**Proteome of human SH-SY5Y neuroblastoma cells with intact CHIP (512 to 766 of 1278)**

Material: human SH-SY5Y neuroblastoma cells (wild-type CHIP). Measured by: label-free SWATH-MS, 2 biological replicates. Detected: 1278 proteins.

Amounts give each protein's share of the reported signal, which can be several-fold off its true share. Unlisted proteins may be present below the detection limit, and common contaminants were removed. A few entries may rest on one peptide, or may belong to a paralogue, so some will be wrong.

| Rank | Gene | Abundance (%) |
| --- | --- | --- |
| 512 | CAD | 0.041 |
| 513 | OTUB1 | 0.041 |
| 514 | SKP1 | 0.041 |
| 515 | ACTN4 | 0.04 |
| 516 | SRRT | 0.04 |
| 517 | HPRT1 | 0.04 |
| 518 | CDC5L | 0.04 |
| 519 | MSH2 | 0.04 |
| 520 | LRRC47 | 0.04 |
| 521 | PRPF8 | 0.04 |
| 522 | MYEF2 | 0.04 |
| 523 | CAPRIN1 | 0.04 |
| 524 | UBE2I | 0.04 |
| 525 | RBM8A | 0.04 |
| 526 | RPS5 | 0.04 |
| 527 | TMOD1 | 0.039 |
| 528 | CBX5 | 0.038 |
| 529 | SCRN1 | 0.038 |
| 530 | MSH6 | 0.038 |
| 531 | EIF2S1 | 0.038 |
| 532 | UBAP2L | 0.038 |
| 533 | RPA3 | 0.038 |
| 534 | WARS1 | 0.038 |
| 535 | SNRPA | 0.038 |
| 536 | CALD1 | 0.037 |
| 537 | APRT | 0.037 |
| 538 | ALDOC | 0.037 |
| 539 | SH3BGRL | 0.037 |
| 540 | GSS | 0.037 |
| 541 | EIF4B | 0.037 |
| 542 | PUF60 | 0.037 |
| 543 | RPL9 | 0.036 |
| 544 | PSMA3 | 0.036 |
| 545 | FH | 0.036 |
| 546 | KIF5B | 0.036 |
| 547 | SH3GL1 | 0.036 |
| 548 | BAG6 | 0.036 |
| 549 | UBQLN1 | 0.036 |
| 550 | SAFB | 0.036 |
| 551 | IQGAP1 | 0.036 |
| 552 | RPA1 | 0.035 |
| 553 | GLRX3 | 0.035 |
| 554 | IARS | 0.035 |
| 555 | CPNE1 | 0.035 |
| 556 | HMGB3 | 0.035 |
| 557 | IPO7 | 0.035 |
| 558 | GOT1 | 0.035 |
| 559 | DDX6 | 0.035 |
| 560 | CLTA | 0.035 |
| 561 | BDH2 | 0.035 |
| 562 | FLNB | 0.034 |
| 563 | SF1 | 0.034 |
| 564 | CSTB | 0.034 |
| 565 | PABPC4 | 0.034 |
| 566 | NAPA | 0.034 |
| 567 | SGTA | 0.034 |
| 568 | PAK2 | 0.034 |
| 569 | TXNDC12 | 0.034 |
| 570 | RAC3 | 0.034 |
| 571 | LUC7L3 | 0.034 |
| 572 | ARF4 | 0.033 |
| 573 | SMC1A | 0.033 |
| 574 | PFDN6 | 0.033 |
| 575 | OXSR1 | 0.033 |
| 576 | CRABP1 | 0.033 |
| 577 | TCEB1 | 0.033 |
| 578 | CSDE1 | 0.033 |
| 579 | IPO9 | 0.033 |
| 580 | BPNT1 | 0.033 |
| 581 | TCEB2 | 0.032 |
| 582 | G3BP2 | 0.032 |
| 583 | KLC1 | 0.032 |
| 584 | PSMB7 | 0.032 |
| 585 | TCEA1 | 0.032 |
| 586 | TBCB | 0.032 |
| 587 | IRGQ | 0.032 |
| 588 | NME1-NME2 | 0.032 |
| 589 | ACTN1 | 0.032 |
| 590 | CTPS1 | 0.031 |
| 591 | CAPNS1 | 0.031 |
| 592 | COPA | 0.031 |
| 593 | ARPC1A | 0.031 |
| 594 | RRM2 | 0.031 |
| 595 | CLINT1 | 0.031 |
| 596 | NSUN2 | 0.031 |
| 597 | RPL17 | 0.03 |
| 598 | SNU13 | 0.03 |
| 599 | GLOD4 | 0.03 |
| 600 | EIF3D | 0.03 |
| 601 | CRIP2 | 0.03 |
| 602 | PSME2 | 0.03 |
| 603 | KIF21A | 0.03 |
| 604 | HINT1 | 0.03 |
| 605 | RPS4X | 0.03 |
| 606 | SAE1 | 0.03 |
| 607 | SMC3 | 0.03 |
| 608 | SYNPO2 | 0.029 |
| 609 | PSMA1 | 0.029 |
| 610 | ISYNA1 | 0.029 |
| 611 | FXR2 | 0.029 |
| 612 | ARPC3 | 0.029 |
| 613 | SSBP1 | 0.029 |
| 614 | RPL14 | 0.029 |
| 615 | GNS | 0.029 |
| 616 | ENY2 | 0.029 |
| 617 | C1QBP | 0.029 |
| 618 | EIF3L | 0.028 |
| 619 | SERPINB6 | 0.028 |
| 620 | COPE | 0.028 |
| 621 | EIF2A | 0.028 |
| 622 | DCTPP1 | 0.028 |
| 623 | PNN | 0.028 |
| 624 | LTA4H | 0.027 |
| 625 | CBX1 | 0.027 |
| 626 | TSN | 0.027 |
| 627 | FAM98B | 0.027 |
| 628 | BLMH | 0.027 |
| 629 | TFPI2 | 0.027 |
| 630 | FHL1 | 0.027 |
| 631 | CAPN1 | 0.027 |
| 632 | PTRHD1 | 0.027 |
| 633 | RPA2 | 0.027 |
| 634 | PEA15 | 0.027 |
| 635 | NEFM | 0.027 |
| 636 | RPL18A | 0.027 |
| 637 | H0YC42 | 0.026 |
| 638 | SNRNP40 | 0.026 |
| 639 | SMC4 | 0.026 |
| 640 | IGLL5 | 0.026 |
| 641 | CARHSP1 | 0.026 |
| 642 | HYOU1 | 0.026 |
| 643 | HN1L | 0.026 |
| 644 | APEH | 0.026 |
| 645 | WDR82 | 0.026 |
| 646 | HSPBP1 | 0.026 |
| 647 | CRMP1 | 0.026 |
| 648 | SART3 | 0.026 |
| 649 | XPO7 | 0.025 |
| 650 | AIP | 0.025 |
| 651 | ARL3 | 0.025 |
| 652 | DYNLRB2 | 0.025 |
| 653 | PPID | 0.025 |
| 654 | RNPEP | 0.025 |
| 655 | GSPT1 | 0.025 |
| 656 | DCTN1 | 0.025 |
| 657 | RAB5C | 0.025 |
| 658 | SUGT1 | 0.025 |
| 659 | CBR1 | 0.025 |
| 660 | CAPN2 | 0.025 |
| 661 | API5 | 0.025 |
| 662 | BOLA2 | 0.024 |
| 663 | RPL36A | 0.024 |
| 664 | CBS | 0.024 |
| 665 | IMPA1 | 0.024 |
| 666 | RPS15 | 0.024 |
| 667 | EIF3J | 0.024 |
| 668 | TCERG1 | 0.024 |
| 669 | UGDH | 0.024 |
| 670 | VBP1 | 0.024 |
| 671 | CIAPIN1 | 0.024 |
| 672 | ELAVL4 | 0.023 |
| 673 | COPS8 | 0.023 |
| 674 | PSMB3 | 0.023 |
| 675 | DCPS | 0.023 |
| 676 | DYNC1I2 | 0.023 |
| 677 | TNPO1 | 0.023 |
| 678 | H1-5 | 0.023 |
| 679 | LIMA1 | 0.023 |
| 680 | GCN1 | 0.023 |
| 681 | CYGB | 0.023 |
| 682 | UBQLN2 | 0.023 |
| 683 | ZC3HAV1L | 0.023 |
| 684 | LUC7L2 | 0.023 |
| 685 | TCOF1 | 0.023 |
| 686 | DBI | 0.023 |
| 687 | DDX17 | 0.023 |
| 688 | MYO1B | 0.023 |
| 689 | ERP44 | 0.023 |
| 690 | KPNA3 | 0.023 |
| 691 | PPME1 | 0.022 |
| 692 | CORO1C | 0.022 |
| 693 | RBBP7 | 0.022 |
| 694 | EIF5 | 0.022 |
| 695 | GSTM3 | 0.022 |
| 696 | PSMD4 | 0.022 |
| 697 | PDCD5 | 0.022 |
| 698 | HARS1 | 0.022 |
| 699 | RPL23 | 0.022 |
| 700 | PSMC1 | 0.022 |
| 701 | CASP3 | 0.022 |
| 702 | XPO1 | 0.022 |
| 703 | NUDT21 | 0.022 |
| 704 | CSRP2 | 0.022 |
| 705 | SNX1 | 0.022 |
| 706 | HDGFL2 | 0.022 |
| 707 | EIF5B | 0.021 |
| 708 | HN1 | 0.021 |
| 709 | IGF2BP3 | 0.021 |
| 710 | RBM25 | 0.021 |
| 711 | ENOPH1 | 0.021 |
| 712 | PRPS1 | 0.021 |
| 713 | LAMTOR3 | 0.021 |
| 714 | SERPINF1 | 0.021 |
| 715 | PPM1G | 0.021 |
| 716 | TTC1 | 0.021 |
| 717 | PABPN1 | 0.021 |
| 718 | DNM2 | 0.021 |
| 719 | TRMT112 | 0.021 |
| 720 | RPS17 | 0.021 |
| 721 | MAT2B | 0.021 |
| 722 | QPRT | 0.02 |
| 723 | SMU1 | 0.02 |
| 724 | ALDH9A1 | 0.02 |
| 725 | CYFIP1 | 0.02 |
| 726 | SERBP1 | 0.02 |
| 727 | ALYREF | 0.02 |
| 728 | LAMTOR5 | 0.02 |
| 729 | EIF2B1 | 0.02 |
| 730 | COPG1 | 0.02 |
| 731 | TRA2B | 0.02 |
| 732 | DBNL | 0.02 |
| 733 | ASNS | 0.019 |
| 734 | SNRPF | 0.019 |
| 735 | GOT2 | 0.019 |
| 736 | VAT1 | 0.019 |
| 737 | PFDN4 | 0.019 |
| 738 | MSI2 | 0.019 |
| 739 | CYCS | 0.019 |
| 740 | SMC2 | 0.019 |
| 741 | SAR1A | 0.019 |
| 742 | ADD1 | 0.019 |
| 743 | BCLAF1 | 0.019 |
| 744 | RTRAF | 0.019 |
| 745 | HCFC1 | 0.019 |
| 746 | ACTL6A | 0.019 |
| 747 | COPB1 | 0.019 |
| 748 | WDR77 | 0.019 |
| 749 | FKBP3 | 0.019 |
| 750 | EWSR1 | 0.019 |
| 751 | RTN4 | 0.018 |
| 752 | PAF1 | 0.018 |
| 753 | PDLIM5 | 0.018 |
| 754 | PSMD12 | 0.018 |
| 755 | SRSF10 | 0.018 |
| 756 | EDC4 | 0.018 |
| 757 | PLIN3 | 0.018 |
| 758 | CSNK2B | 0.018 |
| 759 | PRPF4 | 0.018 |
| 760 | PRDX3 | 0.018 |
| 761 | DFFA | 0.018 |
| 762 | MCM5 | 0.018 |
| 763 | ATP6V1E1 | 0.018 |
| 764 | PDCD6 | 0.018 |
| 765 | SEC13 | 0.018 |
| 766 | WDR18 | 0.018 |